# Cupriavidus metallidurans Rmet_3976 (ABC-type branched-chain amino acid transport systems, livK-like periplasmic component) [Q1LG82]

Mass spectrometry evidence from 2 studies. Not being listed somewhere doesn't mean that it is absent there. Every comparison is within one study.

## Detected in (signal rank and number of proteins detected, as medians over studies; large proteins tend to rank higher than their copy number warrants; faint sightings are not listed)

* cultured cells  no. 830 of 1900 (2 studies, 700 to 960)

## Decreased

* copper ions (3 days) vs untreated [Cupriavidus metallidurans CH34 cells in mineral water]: 3.7-fold (n=3)
* copper ions (4 days) vs untreated [Cupriavidus metallidurans CH34 cells in mineral water]: 4.3-fold (n=3)